== gnd, 6-phosphogluconate dehydrogenase, decarboxylating, Escherichia coli [P00350] ==

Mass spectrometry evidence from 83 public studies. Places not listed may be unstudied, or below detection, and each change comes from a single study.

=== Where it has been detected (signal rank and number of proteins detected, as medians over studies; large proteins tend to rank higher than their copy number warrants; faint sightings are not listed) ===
• cultured cells (Escherichia coli with Eggerthella lenta): #42 of 1300 (1 study)
• adhered cells: #38 of 1000 (1 study)
• cultured cells: #69 of 1600 (68 studies, middle half 45 to 110)
• cultured cells (Escherichia coli with Escherichia virus T7): #95 of 2700 (1 study)
• biofilm: #90 of 2100 (2 studies, 85 to 94)
• cultured cells (Escherichia coli with Piromyces finnis): #120 of 1600 (1 study)
• cultured cells (Escherichia coli with Escherichia phage hildybeyeler): #150 of 2400 (1 study)
• SNU-C5 cells (Homo sapiens with Escherichia coli): #2500 of 9100 (1 study)

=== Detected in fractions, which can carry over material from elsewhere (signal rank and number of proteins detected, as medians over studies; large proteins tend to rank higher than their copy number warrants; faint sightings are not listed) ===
• culture medium (Escherichia phage lambda with Escherichia coli): #35 of 1500 (1 study)
• cultured cells, soluble fraction: #49 of 2100 (1 study)
• cultured cells, Tris-soluble fraction: #34 of 830 (1 study)
• cultured cells, 20S particles: #44 of 1100 (1 study)
• cultured cells, OOPS interphase: #62 of 1100 (1 study)
• cultured cells, 30S ribosomal particles: #65 of 1000 (1 study)
• cultured cells, inclusion bodies: #80 of 1100 (1 study)
• cultured cells, insoluble fraction: #130 of 1900 (3 studies, 80 to 160)
• cultured cells, 40S particles: #97 of 1000 (1 study)
• cultured cells, 50S ribosomal particles: #120 of 860 (1 study)
• cultured cells, soluble high molecular weight fraction: #180 of 1800 (1 study)
• cultured cells, ribosomes: #140 of 660 (1 study)
• cultured cells, protein aggregates: #280 of 2400 (1 study)
• cultured cells, membrane vesicles, gradient fraction 10: #280 of 1100 (1 study)
• cultured cells, membrane vesicles: #370 of 1500 (1 study)
• cultured cells, membrane vesicles, gradient fraction 8: #460 of 2000 (1 study)
• cultured cells, membrane vesicles, gradient fraction 11: #470 of 1900 (1 study)
• cultured cells, membrane vesicles, gradient fraction 7: #530 of 2000 (1 study)
• cultured cells, membranes: #560 of 2000 (1 study)
• cultured cells, membrane vesicles, gradient fraction 6: #590 of 2000 (1 study)

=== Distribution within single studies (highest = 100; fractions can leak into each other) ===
• fractions of cultured cells: Tris-soluble fraction 100, Tris/Triton X-100-soluble fraction 3

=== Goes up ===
• L31 deletion vs wild type [Escherichia coli K-12 MG1655 cells]: 1.5-fold (n=3)
• editing-deficient IleRS vs wild-type IleRS, both with clpB deletion and valine added [Escherichia coli K-12 cells]: 1.6-fold (n=4)
• editing-deficient IleRS vs wild-type IleRS, both with clpB deletion and norvaline added [Escherichia coli K-12 cells]: 1.7-fold (n=4)
• valine added vs no addition, editing-deficient IleRS with clpB deletion [Escherichia coli K-12 cells]: 1.6-fold (n=4)
• norvaline added vs no addition, editing-deficient IleRS with clpB deletion [Escherichia coli K-12 cells]: 1.9-fold (n=4); this study has 2 more such comparisons
• evolved K4Me1 vs K4e parental strain, during mevalonate production [engineered formatotrophic Escherichia coli K4 strains carrying the mevalonate pathway plasmid]: 1.6-fold (n=4)
• evolved K4Me1 vs K4e parental strain [engineered formatotrophic Escherichia coli K4 strains]: 1.6-fold (n=3)
• evolved K4Me2 vs K4e parental strain [engineered formatotrophic Escherichia coli K4 strains]: 1.5-fold (n=3)
• EPEC-0 infection (2 h) vs uninfected [human SNU-C5 colorectal cancer cells]: 6.3-fold (n=2)
• EPEC-1 infection (2 h) vs uninfected [human SNU-C5 colorectal cancer cells]: 30-fold (n=2)
• EPEC-2 infection (2 h) vs uninfected [human SNU-C5 colorectal cancer cells]: 24-fold (n=2)
• EPEC-1 TirAA infection (2 h) vs uninfected [human SNU-C5 colorectal cancer cells]: 34-fold (n=2)

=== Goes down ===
• early stationary phase vs exponential phase [Escherichia coli K-12 DH5α cells grown in M9LB medium]: 1.4-fold (n=3)
• early stationary phase vs exponential phase [OOPS interphase (protein-RNA adducts) from UV-cross-linked Escherichia coli K-12 DH5α cells grown in M9LB medium]: 1.4-fold (n=3)
• nitroxoline-resistant mutant M10 vs wild type [Escherichia coli ATCC 25922 grown to early stationary phase in Mueller-Hinton broth]: 2.2-fold (n=4)
• evolved clones after 18 rounds of adaptive evolution vs starting unevolved strain [engineered fermentation-deficient Escherichia coli CM15 strain expressing the rBOX fatty-alcohol pathway, grown on glucose in M9 medium]: 2.4-fold (n=3)

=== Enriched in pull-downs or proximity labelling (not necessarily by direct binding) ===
• Ap3A photoaffinity probe with UV vs beads only [streptavidin pull-downs from wild-type Escherichia coli cell lysate]: 3.2-fold (n=3)
• Ap4A photoaffinity probe with UV vs beads only [streptavidin pull-downs from wild-type Escherichia coli cell lysate]: 3.3-fold (n=3)

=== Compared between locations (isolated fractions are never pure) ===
• Tris/Triton X-100-soluble fraction vs Tris-soluble fraction [Escherichia coli K-12 MG1655 cells grown in LB to early stationary phase]: 20-fold lower (n=3)
• outer membrane vesicles vs parent whole bacteria [Escherichia coli cultured cells]: 360-fold lower (n=3)